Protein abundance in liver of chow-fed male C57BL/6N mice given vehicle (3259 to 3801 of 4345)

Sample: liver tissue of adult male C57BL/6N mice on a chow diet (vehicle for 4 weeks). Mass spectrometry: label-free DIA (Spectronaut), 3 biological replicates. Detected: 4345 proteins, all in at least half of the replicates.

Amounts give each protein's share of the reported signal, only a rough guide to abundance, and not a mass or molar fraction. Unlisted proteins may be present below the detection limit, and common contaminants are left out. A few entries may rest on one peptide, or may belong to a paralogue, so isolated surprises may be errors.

Itpr1 [P11881]: 11 ppm; Cert1 [Q9EQG9]: 11 ppm; Pdcd10 [Q8VE70]: 11 ppm; Actbl2 [Q8BFZ3]: 11 ppm; Ptpn23 [Q6PB44]: 11 ppm; Ncoa5 [Q91W39]: 11 ppm; Pnkp [Q9JLV6]: 11 ppm; Gtpbp4 [Q99ME9]: 11 ppm; Ctnnbl1 [Q9CWL8]: 11 ppm; Smap1 [Q91VZ6]: 11 ppm; Sult5a1 [Q91X36]: 11 ppm; Fabp7 [P51880]: 11 ppm; Poldip3 [Q8BG81]: 10 ppm; Nars2 [Q8BGV0]: 10 ppm; Bcl2l1 [Q64373]: 10 ppm; Faf1 [P54731]: 10 ppm; Pisd [Q8BSF4]: 10 ppm; Rad21 [Q61550]: 10 ppm; Arhgap17 [Q3UIA2]: 10 ppm; Pde3b [Q61409]: 10 ppm; Adipor2 [Q8BQS5]: 10 ppm; Tmem41b [Q8K1A5]: 10 ppm.
Cherp [Q8CGZ0]: 10 ppm; Rela [Q04207]: 10 ppm; Zfand6 [Q9DCH6]: 10 ppm; Ppp4r1 [Q8K2V1]: 10 ppm; Tm4sf4 [Q3TMT3]: 10 ppm; Trappc5 [Q9CQA1]: 10 ppm; Lrrc40 [Q9CRC8]: 10 ppm; Elovl1 [Q9JLJ5]: 10 ppm; Pawr [Q925B0]: 10 ppm; Prxl2b [Q9DB60]: 10 ppm; Macf1 [Q9QXZ0]: 10 ppm; Bin2 [D3Z6Q9]: 10 ppm; Rabac1 [Q9Z0S9]: 10 ppm; Fip1l1 [Q9D824]: 10 ppm; Nt5e [Q61503]: 10 ppm; Amy1 [P00687]: 10 ppm; Rasa1 [E9PYG6]: 10 ppm; Cdkn1b [P46414]: 10 ppm; Clec3b [P43025]: 10 ppm; Gtf2a1 [Q99PM3]: 10 ppm; Pip4p1 [Q3TWL2]: 10 ppm; Cygb [Q9CX80]: 10 ppm.
Lgals3 [P16110]: 10 ppm; Fcsk [Q7TMC8]: 10 ppm; Tbc1d9b [Q5SVR0]: 10 ppm; Rps6ka1/Rps6ka3 [P18653]: 10 ppm; Cyp7a1 [Q64505]: 10 ppm; Gnaq [P21279]: 10 ppm; Mrpl32 [Q9DCI9]: 10 ppm; Rarres2 [Q9DD06]: 10 ppm; Ppp1r21 [Q3TDD9]: 10 ppm; Hip1r [Q9JKY5]: 10 ppm; Kti12 [Q9D1R2]: 10 ppm; Mapkapk2 [P49138]: 10 ppm; Igkv14-126 [P01637]: 10 ppm; Ube2j1 [Q9JJZ4]: 10 ppm; Kcmf1 [Q80UY2]: 10 ppm; Apol9a [Q8VDU3]: 10 ppm; Vamp7 [P70280]: 10 ppm; Ivns1abp [Q920Q8]: 10 ppm; Tbc1d15 [Q9CXF4]: 10 ppm; Man2c1 [Q91W89]: 10 ppm; Mif4gd [Q3UBZ5]: 10 ppm; Kpna6 [O35345]: 10 ppm.
Afm [O89020]: 10 ppm; Bcs1l [Q9CZP5]: 10 ppm; Serpina3n [Q91WP6]: 10 ppm; Dpp9 [Q8BVG4]: 10 ppm; Ptk2b [Q9QVP9]: 10 ppm; Smpd1 [Q04519]: 10 ppm; Nid2 [O88322]: 10 ppm; Lman2l [P59481]: 10 ppm; Ate1 [Q9Z2A5]: 9.9 ppm; Sod3 [O09164]: 9.9 ppm; F9 [P16294]: 9.9 ppm; Camk1 [Q91YS8]: 9.9 ppm; Nudt9 [Q8BVU5]: 9.9 ppm; Plcb3 [P51432]: 9.9 ppm; Smc3 [Q9CW03]: 9.9 ppm; Tmem165 [P52875]: 9.9 ppm; Esrp2 [Q8K0G8]: 9.8 ppm; Efr3a [Q8BG67]: 9.8 ppm; Mff [Q6PCP5]: 9.8 ppm; Arhgef1 [Q61210]: 9.8 ppm; Tmem120a [Q8C1E7]: 9.8 ppm; Tbcc [A0A0R4J0M1]: 9.8 ppm.
Eif2b4 [Q61749]: 9.8 ppm; Armt1 [A6H630]: 9.8 ppm; Snx18 [Q91ZR2]: 9.8 ppm; Chmp4b [Q9D8B3]: 9.8 ppm; Sdhaf1 [Q3U276]: 9.8 ppm; Thyn1 [Q91YJ3]: 9.8 ppm; Ccdc90b [Q8C3X2]: 9.7 ppm; Dguok [Q9QX60]: 9.7 ppm; Atg16l1 [Q8C0J2]: 9.7 ppm; Dtnb [O70585]: 9.7 ppm; Smim26 [Q3V460]: 9.7 ppm; Pelo [Q80X73]: 9.7 ppm; Elp3 [Q9CZX0]: 9.7 ppm; Nubp1 [Q9R060]: 9.6 ppm; Ptrhd1 [D3Z4S3]: 9.6 ppm; Tmem160 [Q9D938]: 9.6 ppm; Srsf9 [Q9D0B0]: 9.6 ppm; Ythdf1 [P59326]: 9.6 ppm; Cfd [P03953]: 9.6 ppm, detected in 2 of 3; Smlr1 [J3QMJ4]: 9.6 ppm; Hccs [P53702]: 9.6 ppm; Fdft1 [P53798]: 9.6 ppm.
Cradd [O88843]: 9.6 ppm; Rpp25l [Q99JH1]: 9.6 ppm; Xrcc6 [P23475]: 9.6 ppm; Pdp2 [Q504M2]: 9.6 ppm; Pet117 [P0DJF2]: 9.6 ppm; Tm9sf1 [Q9DBU0]: 9.6 ppm; Slc9a6 [A1L3P4]: 9.6 ppm; Ubp1/Tfcp2 [Q811S7]: 9.6 ppm; Nup43 [P59235]: 9.6 ppm; Lancl2 [Q9JJK2]: 9.5 ppm; Atp1a4 [Q9WV27]: 9.5 ppm; Pum1 [Q80U78]: 9.5 ppm; Rmnd1 [Q8CI78]: 9.5 ppm; Serpina6 [Q06770]: 9.5 ppm; Pspc1 [Q8R326]: 9.5 ppm; Thbs1 [P35441]: 9.5 ppm; Mrpl1 [Q99N96]: 9.4 ppm; Vps45 [P97390]: 9.4 ppm; Kif21a [Q9QXL2]: 9.4 ppm; Mon2 [Q80TL7]: 9.4 ppm; Commd7 [Q8BG94]: 9.4 ppm; Mbd2 [Q9Z2E1]: 9.4 ppm.
Psme4 [Q5SSW2]: 9.4 ppm; Rbm42 [Q91V81]: 9.4 ppm; Tnpo3 [Q6P2B1]: 9.3 ppm; Vrk3 [Q8K3G5]: 9.3 ppm; Ldhb [P16125]: 9.3 ppm; C2cd2l [Q80X80]: 9.3 ppm; Parp12 [Q8BZ20]: 9.3 ppm; Smarca5 [Q91ZW3]: 9.3 ppm; Snx27 [Q3UHD6]: 9.3 ppm; Slco2a1 [Q9EPT5]: 9.3 ppm; Prpf6 [Q91YR7]: 9.3 ppm; Wdr5 [P61965]: 9.2 ppm; Ubl7 [Q91W67]: 9.2 ppm; Pex12 [Q8VC48]: 9.2 ppm; Abcd1 [P48410]: 9.2 ppm; Prrc2a [Q7TSC1]: 9.2 ppm; Htt [P42859]: 9.2 ppm; Pigk [Q9CXY9]: 9.2 ppm; Dohh [Q99LN9]: 9.2 ppm; Gde1 [Q9JL56]: 9.2 ppm; Ngp [O08692]: 9.2 ppm; Nr3c1 [P06537]: 9.2 ppm.
Ears2 [Q9CXJ1]: 9.2 ppm; Gnl1 [P36916]: 9.2 ppm; Apod [P51910]: 9.2 ppm; Comtd1 [Q8BIG7]: 9.2 ppm; Defa20 [Q45VN2]: 9.1 ppm; Tatdn1 [Q6P8M1]: 9.1 ppm; C1qb [P14106]: 9.1 ppm; Yipf4 [Q8C407]: 9.1 ppm; Dhx36 [Q8VHK9]: 9.1 ppm; Cab39l [Q9DB16]: 9.1 ppm; Nbas [E9Q411]: 9.1 ppm; Xpot [Q9CRT8]: 9.1 ppm; Cd44 [P15379]: 9.1 ppm; Nub1 [P54729]: 9.1 ppm; Fcho2 [Q3UQN2]: 9.1 ppm; Lnpk [Q7TQ95]: 9.1 ppm; Wdfy1 [E9Q4P1]: 9.1 ppm; U2surp [Q6NV83]: 9.1 ppm; Fhip2a [Q8CDM8]: 9 ppm; Bsdc1 [Q80Y55]: 9 ppm; Mfn1 [Q811U4]: 9 ppm; Epb42 [P49222]: 9 ppm.
Ncbp1 [Q3UYV9]: 9 ppm; Zbtb20 [Q8K0L9]: 9 ppm; Ldlrap1 [Q8C142]: 9 ppm; Habp4 [Q9JKS5]: 9 ppm; Dis3l2 [Q8CI75]: 9 ppm; Gopc [Q8BH60]: 9 ppm; Irgq [Q8VIM9]: 8.9 ppm; Qki [Q9QYS9]: 8.9 ppm; Tsnax [Q9QZE7]: 8.9 ppm; Clec2d [Q91V08]: 8.9 ppm; Zhx3 [Q8C0Q2]: 8.9 ppm; Sil1 [Q9EPK6]: 8.9 ppm; Ppp2cb [P62715]: 8.9 ppm; Rab4b [Q91ZR1]: 8.9 ppm; Pf4 [Q9Z126]: 8.9 ppm; Pelp1 [Q9DBD5]: 8.9 ppm; Lage3 [Q9CR70]: 8.9 ppm; Llgl2 [Q3TJ91]: 8.9 ppm; Fam98c [E9PYD1]: 8.9 ppm; Mob1b/Mob1a [Q8BPB0]: 8.9 ppm; Ptcd2 [Q8R3K3]: 8.8 ppm; Fam114a2 [Q8VE88]: 8.8 ppm.
Dctn4 [Q8CBY8]: 8.8 ppm; Lsm12 [Q9D0R8]: 8.8 ppm; Atg12 [Q9CQY1]: 8.8 ppm; Psmd10 [Q9Z2X2]: 8.8 ppm; Fundc2 [Q9D6K8]: 8.8 ppm; Lifr [P42703]: 8.8 ppm; Spryd7 [Q3TFQ1]: 8.8 ppm; Fyco1 [Q8VDC1]: 8.8 ppm; Wdr11 [Q8K1X1]: 8.8 ppm; Pip4k2a/Pip4k2b [O70172]: 8.8 ppm; Exoc4 [O35382]: 8.7 ppm; Rp2 [Q9EPK2]: 8.7 ppm; Ppt2 [O35448]: 8.7 ppm; Pemt [Q61907]: 8.7 ppm; Srxn1 [Q9D975]: 8.7 ppm; Stmn1 [P54227]: 8.7 ppm; Lgalsl [Q8VED9]: 8.6 ppm; Tor2a [Q8R1J9]: 8.6 ppm; Arfgef2 [A2A5R2]: 8.6 ppm; Isca1 [Q9D924]: 8.6 ppm; Rusf1 [A0A0R4J0B5]: 8.6 ppm; Naa35 [Q6PHQ8]: 8.6 ppm.
Pitpnc1 [Q8K4R4]: 8.6 ppm; Poglut1 [Q8BYB9]: 8.6 ppm; Pex7 [P97865]: 8.6 ppm; Nubpl [Q9CWD8]: 8.6 ppm; Paip2 [Q9D6V8]: 8.5 ppm; Ilkap [Q8R0F6]: 8.5 ppm; Ncald [Q91X97]: 8.5 ppm; Gstp3 [F6RWR5]: 8.5 ppm; Uba6 [Q8C7R4]: 8.5 ppm; Polr2b [Q8CFI7]: 8.5 ppm; Slc20a2 [Q80UP8]: 8.5 ppm; Fhl1 [P97447]: 8.5 ppm; Ppp4r3a [Q6P2K6]: 8.5 ppm; Ddx18 [Q8K363]: 8.5 ppm; Slc35b2 [Q91ZN5]: 8.5 ppm; Zpr1 [Q62384]: 8.5 ppm; Cnp [P16330]: 8.5 ppm; Dnajc13 [D4AFX7]: 8.5 ppm; Dpep1 [P31428]: 8.5 ppm; Tmem126b [Q9D1R1]: 8.4 ppm; Tmed1 [Q3V009]: 8.4 ppm; Lipe [P54310]: 8.4 ppm.
Naa30 [Q8CES0]: 8.4 ppm; Ptprc [P06800]: 8.4 ppm; Zranb2 [Q9R020]: 8.4 ppm; Lamc1 [P02468]: 8.4 ppm; Vcpip1 [Q8CDG3]: 8.4 ppm; Zc3h18 [Q0P678]: 8.4 ppm; Naa25 [Q8BWZ3]: 8.4 ppm; Mrps12 [O35680]: 8.4 ppm; Ubac1 [Q8VDI7]: 8.3 ppm; Proc [P33587]: 8.3 ppm; Fitm2 [P59266]: 8.3 ppm; Elac2 [Q80Y81]: 8.3 ppm; Mib1 [Q80SY4]: 8.3 ppm; Ppp2r5e [Q61151]: 8.3 ppm; Rufy1 [Q8BIJ7]: 8.3 ppm; Uck1 [P52623]: 8.3 ppm; Myadm [O35682]: 8.3 ppm; Cars2 [Q8BYM8]: 8.3 ppm; Otud6b [Q8K2H2]: 8.3 ppm; Usp15 [Q8R5H1]: 8.3 ppm; Meak7 [Q8K0P3]: 8.3 ppm; Scaf8/Scaf4 [Q6DID3]: 8.3 ppm.
Dr1 [Q91WV0]: 8.3 ppm; Cdk9 [Q99J95]: 8.3 ppm; Zfyve1 [Q810J8]: 8.2 ppm; Fmo4 [Q8VHG0]: 8.2 ppm; Fars2 [Q99M01]: 8.2 ppm; Mrpl48 [A0A140LHT6]: 8.2 ppm; Thumpd3 [P97770]: 8.2 ppm; Epm2aip1 [Q8VEH5]: 8.2 ppm; Washc1 [Q8VDD8]: 8.2 ppm; Cyb5d2 [Q5SSH8]: 8.2 ppm; Slc10a5 [Q5PT54]: 8.2 ppm; Engase [Q8BX80]: 8.2 ppm; F12 [Q80YC5]: 8.2 ppm; Ckap5 [A2AGT5]: 8.2 ppm; Fn3krp [Q8K274]: 8.2 ppm; Rxra [P28700]: 8.2 ppm; Acox3 [Q9EPL9]: 8.2 ppm; Dnajc8 [Q6NZB0]: 8.2 ppm; Cstf2 [Q8BIQ5]: 8.2 ppm; Exosc6 [Q8BTW3]: 8.2 ppm; Fgf1 [P61148]: 8.2 ppm; Msr1 [P30204]: 8.1 ppm.
Pex26 [Q8BGI5]: 8.1 ppm; Svil [Q8K4L3]: 8.1 ppm; Fmc1 [Q9CR13]: 8.1 ppm; Sumf1 [Q8R0F3]: 8.1 ppm; Ccdc127 [Q3TC33]: 8.1 ppm; Stx18 [Q8VDS8]: 8.1 ppm; Cnot9 [Q9JKY0]: 8.1 ppm; Trip4 [Q9QXN3]: 8.1 ppm; Gsk3b [Q9WV60]: 8.1 ppm; Lamb2 [Q61292]: 8 ppm; Gid8 [Q9D7M1]: 8 ppm; Spart [Q8R1X6]: 8 ppm; Mrps11 [Q9DCA2]: 8 ppm; Zdhhc5 [Q8VDZ4]: 8 ppm; Txlna [Q6PAM1]: 8 ppm; Commd4 [Q9CQ02]: 8 ppm; Ctif [Q6PEE2]: 8 ppm; Ppp6c [Q9CQR6]: 8 ppm; Rhoc [Q62159]: 8 ppm; Tnpo2 [Q99LG2]: 8 ppm; Lsm2 [O35900]: 8 ppm; Ppip5k2 [E9Q9J4]: 8 ppm.
Aifm2 [Q8BUE4]: 8 ppm; Slc1a2 [P43006]: 7.9 ppm; Ppp1r3b [Q8C767]: 7.9 ppm; Yy1 [Q00899]: 7.9 ppm; Strn [O55106]: 7.9 ppm; Zzef1 [Q5SSH7]: 7.9 ppm; Basp1 [Q91XV3]: 7.9 ppm; Chchd6 [Q91VN4]: 7.9 ppm; Nup205 [A0A0J9YUD5]: 7.9 ppm; Cog6 [Q8R3I3]: 7.9 ppm; Lrg1 [Q91XL1]: 7.9 ppm; Arhgef12 [Q8R4H2]: 7.9 ppm; Gak [Q99KY4]: 7.9 ppm; Pithd1 [Q8BWR2]: 7.8 ppm; Hdac6 [Q9Z2V5]: 7.8 ppm; Septin8 [Q8CHH9]: 7.8 ppm; Tbc1d8b [A3KGB4]: 7.8 ppm; Rpusd3 [Q14AI6]: 7.8 ppm; Pard3 [A0A0R4J1Y4]: 7.8 ppm; Pml [Q60953]: 7.8 ppm; Lyrm2 [Q8R033]: 7.8 ppm; Gapvd1 [Q6PAR5]: 7.8 ppm.
Pex13 [Q9D0K1]: 7.8 ppm; Chtop [Q9CY57]: 7.8 ppm; Nelfb [Q8C4Y3]: 7.7 ppm; Uqcc3 [Q8K2T4]: 7.7 ppm; Gypc [Q78HU7]: 7.7 ppm; Oxr1 [Q4KMM3]: 7.7 ppm; Ktn1 [A0A087WNW3]: 7.7 ppm; Sdr39u1 [Q5M8N4]: 7.7 ppm; Sdhaf2 [Q8C6I2]: 7.7 ppm; Cln8 [Q9QUK3]: 7.6 ppm; Ripk1 [Q60855]: 7.6 ppm; Arih2 [Q9Z1K6]: 7.6 ppm; Atg5 [Q99J83]: 7.6 ppm; Dmac2l [Q9CRA7]: 7.6 ppm; Ccdc6 [D3YZP9]: 7.6 ppm; Pdcl3 [Q8BVF2]: 7.6 ppm; Vta1 [Q9CR26]: 7.6 ppm; Nxf1 [Q99JX7]: 7.6 ppm; Capg [Q99LB4]: 7.6 ppm; Tppp [Q7TQD2]: 7.6 ppm; Ppfibp2 [O35711]: 7.6 ppm; Vamp2 [P63044]: 7.5 ppm.
Gcm2 [O09102]: 7.5 ppm; Nudt14 [Q9D142]: 7.5 ppm; Iglc1 [P01843]: 7.5 ppm; Zfr [O88532]: 7.5 ppm; Carnmt1 [Q80UY1]: 7.5 ppm; Tgfbi [P82198]: 7.5 ppm; Mms19 [Q9D071]: 7.4 ppm; Dennd4c [A6H8H2]: 7.4 ppm; Pkn2 [Q8BWW9]: 7.4 ppm; Nop16 [Q9CPT5]: 7.4 ppm; Mfap1a/Mfap1b [C0HKD8]: 7.4 ppm; Ndrg1 [Q62433]: 7.4 ppm; Bcas3 [Q8CCN5]: 7.4 ppm; Lims1 [Q99JW4]: 7.4 ppm; Nup50 [Q9JIH2]: 7.4 ppm; Nt5dc1 [Q8C5P5]: 7.4 ppm; Adck1 [Q9D0L4]: 7.4 ppm; Tap2 [P36371]: 7.3 ppm; Chid1 [Q922Q9]: 7.3 ppm; Sntb2 [Q61235]: 7.3 ppm; Eif2d [Q61211]: 7.3 ppm; Wdr91 [Q7TMQ7]: 7.3 ppm.
Slk [O54988]: 7.3 ppm; Cwf19l1 [Q8CI33]: 7.3 ppm; Gtf2f1 [Q3THK3]: 7.3 ppm; Trappc8 [A0A286YCX6]: 7.3 ppm; Abhd4 [Q8VD66]: 7.3 ppm; Fnta [Q61239]: 7.2 ppm; Polr2a [P08775]: 7.2 ppm; Plrg1 [Q922V4]: 7.2 ppm; Igfals [P70389]: 7.2 ppm; Cfhr2 [Q4LDF6]: 7.2 ppm; Ppp4r2 [Q0VGB7]: 7.2 ppm; Ppig [A2AR02]: 7.2 ppm; Ppfibp1 [Q8C8U0]: 7.2 ppm; Htatsf1 [Q8BGC0]: 7.2 ppm; Yif1b [Q9CX30]: 7.2 ppm; Alas2 [P08680]: 7.2 ppm; Ttc1 [Q91Z38]: 7.2 ppm; UPF0688 protein C1orf174 homolog (Q80WR5): 7.2 ppm; Nectin1 [Q9JKF6]: 7.2 ppm; Tcea3 [P23881]: 7.2 ppm; Gabpa [Q00422]: 7.2 ppm; Slc12a6/Slc12a4 [Q924N4]: 7.1 ppm.
Hmgn1 [P18608]: 7.1 ppm; Luc7l3 [Q5SUF2]: 7.1 ppm; Ssu72 [Q9CY97]: 7.1 ppm; Glt1d1 [A4FUP9]: 7.1 ppm; Gpcpd1 [Q8C0L9]: 7.1 ppm; H2-Ab1 [P14483]: 7.1 ppm; Vars2 [Q3U2A8]: 7.1 ppm; Aamdc [Q8R0P4]: 7.1 ppm; Skic3 [F8VPK0]: 7.1 ppm; Csnk2a2 [O54833]: 7 ppm; Fam107b [Q3TGF2]: 7 ppm; Golph3 [Q9CRA5]: 7 ppm; Cd300lg [Q1ERP8]: 7 ppm; Timm10b [Q9WV96]: 7 ppm; Aspa [Q8R3P0]: 7 ppm; Cav1 [P49817]: 7 ppm; Actr10 [Q9QZB7]: 7 ppm; Hdac2 [P70288]: 6.9 ppm; Enpp4 [Q8BTJ4]: 6.9 ppm; Gltp [Q9JL62]: 6.9 ppm; Ifih1 [Q8R5F7]: 6.9 ppm; Apol9b [Q8C7I4]: 6.9 ppm.
Sqle [P52019]: 6.9 ppm; Ddx23 [D3Z0M9]: 6.9 ppm; Jak1 [P52332]: 6.9 ppm; Vps35l [Q8BWQ6]: 6.9 ppm; Heatr3 [Q8BQM4]: 6.8 ppm; Dnajc22 [Q8CHS2]: 6.8 ppm; Septin4 [P28661]: 6.8 ppm; Commd8 [Q9CZG3]: 6.8 ppm; Slc7a6os [Q7TPE5]: 6.8 ppm; Abca1 [P41233]: 6.8 ppm; Rilp [Q5ND29]: 6.8 ppm; Pde2a [Q922S4]: 6.8 ppm; Gtpbp1 [O08582]: 6.8 ppm; Naalad2 [Q9CZR2]: 6.8 ppm; Ank3 [G5E8K5]: 6.7 ppm; Stag2/Stag1 [O35638]: 6.7 ppm; Stab1 [Q8R4Y4]: 6.7 ppm; Abhd3 [Q91ZH7]: 6.7 ppm; Pla2g6 [P97819]: 6.7 ppm; Igkv5-39 [A0A075B5M7]: 6.7 ppm; Wdr82 [Q8BFQ4]: 6.7 ppm; Swap70 [Q6A028]: 6.7 ppm.
Rapgef4 [Q9EQZ6]: 6.7 ppm; Rab3gap2 [Q8BMG7]: 6.7 ppm; Rbm15 [Q0VBL3]: 6.6 ppm; Gorasp1 [Q91X51]: 6.6 ppm; Otulin [Q3UCV8]: 6.6 ppm; Ninj1 [O70131]: 6.6 ppm; Abi1 [Q8CBW3]: 6.6 ppm; Lipt1 [Q8VCM4]: 6.6 ppm; Cgnl1 [Q6AW69]: 6.6 ppm; Stk25 [Q9Z2W1]: 6.6 ppm; Uevld [Q3U1V6]: 6.6 ppm; Ciao2a [Q9DCL2]: 6.6 ppm; Yif1a [Q91XB7]: 6.6 ppm; Nifk [Q91VE6]: 6.6 ppm; Pes1 [Q9EQ61]: 6.6 ppm; Tango2 [P54797]: 6.6 ppm; Acyp2 [P56375]: 6.6 ppm; Bud31 [Q6PGH1]: 6.6 ppm; Cstf1 [Q99LC2]: 6.5 ppm; Pik3r4 [Q8VD65]: 6.5 ppm; Golga3 [P55937]: 6.5 ppm; Kctd12 [Q6WVG3]: 6.5 ppm.
Ndufaf6 [A2AIL4]: 6.5 ppm; Vsig4 [F6TUL9]: 6.5 ppm; Supt5h [O55201]: 6.5 ppm; Mb [P04247]: 6.5 ppm; Pank2 [Q7M753]: 6.5 ppm; Golgb1 [E9PVZ8]: 6.5 ppm; Scfd2 [Q8BTY8]: 6.5 ppm; Rabep1 [O35551]: 6.5 ppm; Magi1 [Q6RHR9]: 6.5 ppm; Chmp6 [P0C0A3]: 6.4 ppm; Dis3 [Q9CSH3]: 6.4 ppm; Baz1b [Q9Z277]: 6.4 ppm; Lipc [P27656]: 6.4 ppm; Nup107 [Q8BH74]: 6.4 ppm; Nrn1 [Q8CFV4]: 6.4 ppm; Prune1 [Q8BIW1]: 6.4 ppm; Ubxn7 [G5E8R8]: 6.4 ppm; Slco1a4 [Q9EP96]: 6.4 ppm; Sltm [Q8CH25]: 6.4 ppm; Cd5l [Q9QWK4]: 6.4 ppm; Kcna10 [B2RQA1]: 6.3 ppm; Chmp2b [Q8BJF9]: 6.3 ppm.
Cyp2u1 [Q9CX98]: 6.3 ppm; Exoc5 [Q3TPX4]: 6.3 ppm; Nanp [Q9CPT3]: 6.3 ppm; Nup54 [Q8BTS4]: 6.3 ppm; Ptp4a2/Ptp4a1 [O70274]: 6.3 ppm; Magoh/Magohb [P61327]: 6.3 ppm; Itih3 [Q61704]: 6.3 ppm; Bco2 [Q99NF1]: 6.3 ppm; Tmprss6 [Q9DBI0]: 6.3 ppm; Rnf14 [Q9JI90]: 6.3 ppm; Ptprf [A2A8L5]: 6.2 ppm; Impa2 [Q91UZ5]: 6.2 ppm; Igf2r [Q07113]: 6.2 ppm; Lmo7 [E9PYF4]: 6.2 ppm; Cpsf3 [Q9QXK7]: 6.2 ppm; Tex2 [Q6ZPJ0]: 6.2 ppm; Cdk6 [Q64261]: 6.2 ppm; Atpaf1 [Q811I0]: 6.2 ppm; Abcg8 [Q9DBM0]: 6.2 ppm; Ipo4 [Q8VI75]: 6.2 ppm; Supt6h [Q62383]: 6.2 ppm; Mindy3 [Q9CV28]: 6.2 ppm.
Scyl1 [Q9EQC5]: 6.2 ppm; Mtm1 [Q9Z2C5]: 6.2 ppm; Rbm26 [Q6NZN0]: 6.2 ppm; Slc22a7 [Q91WU2]: 6.1 ppm; Ormdl3 [Q9CPZ6]: 6.1 ppm; Ndufaf7 [Q9CWG8]: 6.1 ppm; Mettl13 [Q91YR5]: 6.1 ppm; Tlcd2 [Q8VC26]: 6.1 ppm; Dab2 [P98078]: 6.1 ppm; Slc35f6 [Q8VE96]: 6.1 ppm; Znf638 [Q61464]: 6.1 ppm; Selenok [Q9JLJ1]: 6.1 ppm; Dnajb6 [O54946]: 6.1 ppm; Birc6 [O88738]: 6.1 ppm; Dennd5b [A2RSQ0]: 6.1 ppm; Angptl3 [Q9R182]: 6 ppm; Nup214 [Q80U93]: 6 ppm; Gatad2a [Q8CHY6]: 6 ppm; Cdc42ep4 [Q9JM96]: 6 ppm; Etnk1 [Q9D4V0]: 6 ppm; Retreg2 [Q6NS82]: 6 ppm; Eln [P54320]: 6 ppm.
C9 [P06683]: 6 ppm; Mcl1 [P97287]: 6 ppm; Stat6 [P52633]: 6 ppm; Slc44a1 [Q6X893]: 6 ppm; Vps53 [Q8CCB4]: 6 ppm; Slc30a9 [Q5IRJ6]: 6 ppm; Smyd5 [Q3TYX3]: 6 ppm; Phykpl [Q8R1K4]: 5.9 ppm; Enoph1 [Q8BGB7]: 5.9 ppm; Aamp [J3QN89]: 5.9 ppm; Esam [Q925F2]: 5.9 ppm; Ppp2r1b [Q7TNP2]: 5.9 ppm; Carm1 [Q9WVG6]: 5.9 ppm; Sart1 [Q9Z315]: 5.9 ppm; Exoc2 [Q9D4H1]: 5.9 ppm.